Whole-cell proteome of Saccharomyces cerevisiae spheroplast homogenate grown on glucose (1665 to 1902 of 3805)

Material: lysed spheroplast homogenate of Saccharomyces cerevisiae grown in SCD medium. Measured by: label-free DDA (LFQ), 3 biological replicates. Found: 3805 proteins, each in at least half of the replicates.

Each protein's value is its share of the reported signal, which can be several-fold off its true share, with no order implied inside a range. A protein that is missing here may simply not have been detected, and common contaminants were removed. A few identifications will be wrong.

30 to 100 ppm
AIM46, Altered inheritance of mitochondria protein 46, mitochondrial
AIM7, Protein AIM7
ALG2, Alpha-1,3/1,6-mannosyltransferase ALG2
ALK1, Serine/threonine-protein kinase Haspin homolog ALK1
APL2, AP-1 complex subunit beta-1
ARP8, Actin-like protein ARP8
ATF2, Alcohol O-acetyltransferase 2
BEM3, GTPase-activating protein BEM3
BNA4, Kynurenine 3-monooxygenase
BNI5, Bud neck protein 5
BOS1, Protein transport protein BOS1
BUD22, Bud site selection protein 22
BUD3, Bud site selection protein 3
CAB2, Phosphopantothenate--cysteine ligase CAB2
CBP3, Protein CBP3, mitochondrial
CCC1, Protein CCC1
CCR4, CCR4-Not complex 3'-5'-exoribonuclease subunit Ccr4
CDC14, Tyrosine-protein phosphatase CDC14
CDC9, DNA ligase 1
CEG1, mRNA-capping enzyme subunit alpha
CEX1, Cytoplasmic export protein 1
CHS3, Chitin synthase 3
CHZ1, Histone H2A.Z-specific chaperone CHZ1
CIN1, Chromosome instability protein 1
CIR2, Probable electron transfer flavoprotein-ubiquinone oxidoreductase, mitochondrial
CKB1, Casein kinase II subunit beta
CKB2, Casein kinase II subunit beta'
CMP2, Serine/threonine-protein phosphatase 2B catalytic subunit A2
COX15, Heme A synthase COX15
CSN12, Cop9 signalosome complex subunit 12
CWH43, Protein CWH43
DAP1, Damage response protein 1
DBP7, ATP-dependent RNA helicase DBP7
DUG2, Probable di- and tripeptidase DUG2
ECM16, Probable ATP-dependent RNA helicase DHR1
ECT1, Ethanolamine-phosphate cytidylyltransferase
EDC3, Enhancer of mRNA-decapping protein 3
ELF1, Transcription elongation factor 1
EMC3, ER membrane protein complex subunit 3
ENA2, Sodium/potassium exporting P-type ATPase 2
ENT1, Epsin-1
ERG24, Delta(14)-sterol reductase ERG24
EUG1, Protein disulfide-isomerase EUG1
FAP7, Adenylate kinase isoenzyme 6 homolog FAP7
FAT1, Very long-chain fatty acid transport protein
FCF2, rRNA-processing protein FCF2
FRA1, Putative Xaa-Pro aminopeptidase FRA1
GLO1, Glyoxalase I
GLO2, Hydroxyacylglutathione hydrolase, cytoplasmic isozyme
GPI17, GPI transamidase component GPI17
GRH1, GRASP65 homolog protein 1
GRX7, Monothiol glutaredoxin-7
GTT1, Glutathione S-transferase 1
HEM3, Porphobilinogen deaminase
HLJ1, Protein HLJ1
HRB1, Serine/arginine (SR)-type shuttling mRNA binding protein HRB1
HRK1, Serine/threonine-protein kinase HRK1
HRR25, Casein kinase I homolog HRR25
HUB1, Ubiquitin-like modifier HUB1
HUL5, E3 ubiquitin-protein ligase HUL5
IFM1, Translation initiation factor IF-2, mitochondrial
IMG1, Large ribosomal subunit protein bL19m
INP53, Polyphosphatidylinositol phosphatase INP53
IPI1, Pre-rRNA-processing protein IPI1
IRC24, Benzil reductase ((S)-benzoin forming) IRC24
IRC25, Proteasome chaperone 3
IRR1, Cohesin subunit SCC3
ISA2, Iron-sulfur assembly protein 2
ISC1, Inositol phosphosphingolipids phospholipase C
ITR1, Myo-inositol transporter 1
KAP120, Importin beta-like protein KAP120
KAP122, Importin beta-like protein KAP122
KTI12, Protein KTI12
LAA2, Clathrin adapter accessory protein LAA2
LAP2, Leucine aminopeptidase 2
LCB4, Sphingoid long chain base kinase 4
LRP1, Exosome complex protein LRP1
LTV1, Protein LTV1
MCM2, DNA replication licensing factor MCM2
MCY1, Putative mitochondrial cysteine synthase
MED1, Mediator of RNA polymerase II transcription subunit 1
MET10, Sulfite reductase [NADPH] flavoprotein component
MET18, DNA repair/transcription protein MET18/MMS19
MIC26, MICOS subunit MIC26
MLC2, Myosin light chain 2
MMS2, Ubiquitin-conjugating enzyme variant MMS2
MNN10, Probable alpha-1,6-mannosyltransferase MNN10
MOT2, General negative regulator of transcription subunit 4
MPD2, Protein disulfide isomerase MPD2
MPH1, ATP-dependent DNA helicase MPH1
MRP13, Small ribosomal subunit protein mS27
MRP20, Large ribosomal subunit protein uL23m
MRP49, Large ribosomal subunit protein mL61
MRP7, Large ribosomal subunit protein bL27m
MRPL20, Large ribosomal subunit protein mL58
MRPL33, Large ribosomal subunit protein uL30m
MRPL4, Large ribosomal subunit protein uL29m
MRPL40, Large ribosomal subunit protein uL24m
MRPS8, Small ribosomal subunit protein uS8m
MRPS9, Small ribosomal subunit protein uS9m
MRS4, Mitochondrial RNA-splicing protein MRS4
MRS6, Rab proteins geranylgeranyltransferase component A
MSB3, GTPase-activating protein GYP3
MSS51, Protein MSS51, mitochondrial
MSW1, Tryptophan--tRNA ligase, mitochondrial
MTQ1, Mitochondrial MRF1 N(5)-glutamine methyltransferase MTQ1
NAB3, Nuclear polyadenylated RNA-binding protein 3
NBA1, Protein NBA1
NDC1, Nucleoporin NDC1
NEO1, Phospholipid-transporting ATPase NEO1
NMD5, Nonsense-mediated mRNA decay protein 5
NNT1, Protein N-terminal and lysine N-methyltransferase EFM7
NPL6, Chromatin structure-remodeling complex subunit RSC7
NPR1, Nitrogen permease reactivator protein
NRD1, Protein NRD1
NRP1, Putative RNA-binding protein involved in heterochromatin assembly
NUP100, Nucleoporin NUP100/NSP100
NUP120, Nucleoporin NUP120
NUP157, Nucleoporin NUP157
NUP49, Nucleoporin NUP49/NSP49
NUP60, Nucleoporin NUP60
NUP84, Nucleoporin NUP84
NUT1, Mediator of RNA polymerase II transcription subunit 5
OCA5, Oxidant-induced cell-cycle arrest protein 5
OSH2, Oxysterol-binding protein homolog 2
OSM1, Fumarate reductase 2
OXA1, Mitochondrial inner membrane protein OXA1
PAR32, Protein PAR32
PBP4, Protein PBP4
PCS60, Oxalate--CoA ligase
PEA2, Protein PEA2
PET123, Small ribosomal subunit protein mS26
PEX31, Peroxisomal membrane protein PEX31
PHO23, Transcriptional regulatory protein PHO23
PHO85, Cyclin-dependent protein kinase PHO85
PIN4, RNA-binding protein PIN4
PPS1, Dual specificity protein phosphatase PPS1
PRI2, DNA primase large subunit
PRP22, Pre-mRNA-splicing factor ATP-dependent RNA helicase PRP22
PRP45, Pre-mRNA-processing protein 45
PRS2, Ribose-phosphate pyrophosphokinase 2
PSD1, Phosphatidylserine decarboxylase proenzyme 1, mitochondrial
PTC7, Protein phosphatase 2C homolog 7, mitochondrial
PTH2, Peptidyl-tRNA hydrolase 2
PXR1, Protein PXR1
RAD27, Flap endonuclease 1
RAT1, 5'-3' exoribonuclease 2
REP1, Partitioning protein REP1
REX2, Oligoribonuclease, mitochondrial
REX4, RNA exonuclease 4
RFC3, Replication factor C subunit 3
RFS1, Protein RFS1
RMD9, RNA-binding protein RMD9, mitochondrial
ROK1, ATP-dependent RNA helicase ROK1
ROT2, Glucosidase 2 subunit alpha
RPB9, DNA-directed RNA polymerase II subunit RPB9
RPC34, DNA-directed RNA polymerase III subunit RPC6
RPC37, DNA-directed RNA polymerase III subunit RPC5
RPD3, Histone deacetylase RPD3
RPL15B, Large ribosomal subunit protein eL15B
RRP14, Ribosomal RNA-processing protein 14
RRP4, Exosome complex component RRP4
RRP42, Exosome complex component RRP42
RRP43, Exosome complex component RRP43
RRP7, Ribosomal RNA-processing protein 7
RSE1, Pre-mRNA-splicing factor RSE1
RSM10, Small ribosomal subunit protein uS10m
RSM19, Small ribosomal subunit protein uS19m
RSM22, Ribosome assembly protein RSM22, mitochondrial
RSM23, Small ribosomal subunit protein mS29
RSM26, Small ribosomal subunit protein mS42
RSR1, Ras-related protein RSR1
RTC5, Restriction of telomere capping protein 5
RXT2, Transcriptional regulatory protein RXT2
SDS22, Protein phosphatase 1 regulatory subunit SDS22
SEC16, COPII coat assembly protein SEC16
SED5, Integral membrane protein SED5
SGN1, RNA-binding protein SGN1
SHQ1, Protein SHQ1
SIN3, Transcriptional regulatory protein SIN3
SKI3, Superkiller protein 3
SKP2, F-box protein SKP2
SLM1, Phosphatidylinositol 4,5-bisphosphate-binding protein SLM1
SLX9, Ribosome biogenesis protein SLX9
SMD3, Small nuclear ribonucleoprotein Sm D3
SNX4, Sorting nexin-4
SOL2, 6-phosphogluconolactonase-like protein 2
SPE4, Spermine synthase SPE4
SST2, Protein SST2
STE20, Serine/threonine-protein kinase STE20
STE23, A-factor-processing enzyme
SUA5, Threonylcarbamoyl-AMP synthase
SUB1, RNA polymerase II transcriptional coactivator SUB1
SVL3, Styryl dye vacuolar localization protein 3
SWI3, SWI/SNF complex subunit SWI3
TAH1, TPR repeat-containing protein associated with Hsp90
TCD2, tRNA threonylcarbamoyladenosine dehydratase 2
TFB5, General transcription and DNA repair factor IIH subunit TFB5
THI80, Thiamine pyrophosphokinase
TMA16, Translation machinery-associated protein 16
TMA17, Translation machinery-associated protein 17
TOA2, Transcription initiation factor IIA subunit 2
TOM71, Protein TOM71
TPS2, Trehalose-phosphatase
TRM10, tRNA (guanine(9)-N1)-methyltransferase
TRM7, tRNA (cytidine(32)/guanosine(34)-2'-O)-methyltransferase
TRM732, tRNA (32-2'-O)-methyltransferase regulator TRM732
TRM9, tRNA (carboxymethyluridine(34)-5-O)-methyltransferase
TSR2, Pre-rRNA-processing protein TSR2
UBC9, SUMO-conjugating enzyme UBC9
UBP14, Ubiquitin carboxyl-terminal hydrolase 14
UGA1, 4-aminobutyrate aminotransferase
UME1, Transcriptional regulatory protein UME1
UPC2, Sterol uptake control protein 2
URE2, Transcriptional regulator URE2
UTP23, rRNA-processing protein UTP23
VBA4, Vacuolar basic amino acid transporter 4
VCX1, Vacuolar calcium ion transporter
VPS17, Vacuolar protein sorting-associated protein 17
YBR096W, Probable thioesterase YBR096W
YCK2, Casein kinase I homolog 2
YGL082W, Uncharacterized protein YGL082W
YIL108W, Putative zinc metalloproteinase YIL108W
YIP4, Protein YIP4
YIR035C, Uncharacterized oxidoreductase YIR035C
YKR018C, IML2-like protein YKR018C
YLR126C, Putative glutamine amidotransferase YLR126C
YLR225C, Uncharacterized SVF1-like protein YLR225C
YLR287C, Uncharacterized protein YLR287C
YLR363W-A, Uncharacterized protein YLR363W-A
YMR31, Alpha-ketoglutarate dehydrogenase subunit 4, mitochondrial
YNL208W, Uncharacterized protein YNL208W
YOR283W, Broad-specificity phosphatase YOR283W
YOR296W, Uncharacterized protein YOR296W
YPK1, Serine/threonine-protein kinase YPK1
YRA2, RNA annealing protein YRA2
YTA12, Mitochondrial inner membrane m-AAA protease component YTA12
YUH1, Ubiquitin carboxyl-terminal hydrolase YUH1